## ERICH3, Glutamate-rich protein 3 in Homo sapiens

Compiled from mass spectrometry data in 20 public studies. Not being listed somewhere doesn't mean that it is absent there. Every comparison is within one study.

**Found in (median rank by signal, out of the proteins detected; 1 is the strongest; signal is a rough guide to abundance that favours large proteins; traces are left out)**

- nasal epithelium ALI culture	#160 of 4300 (1 study)
- lung airway cells	#110 of 1500 (1 study)
- nasal epithelium ALI culture (Homo sapiens with Severe acute respiratory syndrome coronavirus 2)	#230 of 4300 (1 study)
- small airway	#180 of 2600 (1 study)
- honeycomb cyst airway	#300 of 3500 (1 study)
- air-liquid interface bronchial epithelial cultures (Homo sapiens with Rhinovirus C)	#290 of 1900 (1 study)
- bronchoalveolar lavage fluid	#310 of 2000 (3 studies, 300 to 1200)
- testis	#690 of 5700 (1 study)
- COR-L24 cells	#1600 of 8500 (1 study)
- bronchial epithelial cells	#1200 of 3700 (1 study)
- upper respiratory tract swabs (Homo sapiens with Severe acute respiratory syndrome coronavirus 2)	#840 of 1200 (1 study)
- sputum	#1300 of 2000 (1 study)
- motor cortex	#1900 of 3000 (1 study)
- Merkel cell carcinoma xenograft tumor (Homo sapiens with Mus musculus)	#4100 of 11000 (1 study)
- choroid plexus organoids	#4200 of 6300 (1 study)

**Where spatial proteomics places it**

- cytosol	NCI-H1975 cells, NCI-H2009 cells

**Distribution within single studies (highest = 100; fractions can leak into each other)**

- COR-L24 cells 100
- U266 cells extracellular vesicles 100, H929 cells extracellular vesicles 1, MM.1S cells extracellular vesicles 1

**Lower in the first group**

- STIL vs FOXJ1-negative epithelium, in laser-microdissected epithelial cells from human fallopian tube lesions and high-grade serous carcinoma: 2.8-fold (n=8)
- large cell carcinoma vs adenocarcinoma, in early-stage non-small cell lung cancer tumours: 1.8-fold (n=22)
- 3 nM carfilzomib (16 h) vs DMSO, in human OPM2 multiple myeloma cells: 1.4-fold (n=3)

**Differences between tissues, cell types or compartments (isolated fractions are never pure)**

- FOXJ1-positive vs FOXJ1-negative epithelium, in laser-microdissected epithelial cells from human fallopian tube lesions and high-grade serous carcinoma: 2.6-fold higher (n=25)